== PA0045 Curli production assembly/transport component CsgG, Pseudomonas aeruginosa ==

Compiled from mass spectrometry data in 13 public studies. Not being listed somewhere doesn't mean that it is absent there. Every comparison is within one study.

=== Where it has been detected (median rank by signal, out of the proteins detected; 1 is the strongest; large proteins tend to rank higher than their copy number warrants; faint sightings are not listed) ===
* intracellular in epithelial cells (Pseudomonas aeruginosa with Homo sapiens) [rank 410 of 4200 (1 study)]
* cultured cells (Pseudomonas aeruginosa with Pseudomonas phage WCHPA-P1) [rank 670 of 3400 (1 study)]
* cultured cells (Pseudomonas aeruginosa with Pseudomonas phage phiKZ) [rank 840 of 3000 (2 studies, 460 to 1200)]
* cultured cells [rank 980 of 2800 (9 studies, middle half 830 to 1300)]

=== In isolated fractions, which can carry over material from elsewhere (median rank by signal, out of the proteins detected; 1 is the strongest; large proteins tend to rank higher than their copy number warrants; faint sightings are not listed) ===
* cultured cells, membranes [rank 78 of 430 (1 study)]
* cultured cells, extracellular vesicles [rank 220 of 1500 (2 studies, 170 to 260)]

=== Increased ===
* carbenicillin (4 h) vs untreated 4 h control — Pseudomonas aeruginosa clinical isolate LESB58 grown in cation-adjusted Mueller-Hinton broth — 1.5x (n=4)
* carbenicillin (4 h) vs untreated 4 h control — Pseudomonas aeruginosa clinical isolate LESlike1 grown in cation-adjusted Mueller-Hinton broth — 2.5x (n=4)
* oxaborole-resistant mutant 11 vs wild type — Pseudomonas aeruginosa cultured in LB medium to early stationary phase — 1.9x (n=4)

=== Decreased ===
* hydrogen peroxide (2 h) vs untreated 2 h control — Pseudomonas aeruginosa clinical isolate LESB58 grown in cation-adjusted Mueller-Hinton broth — 2.1x (n=4)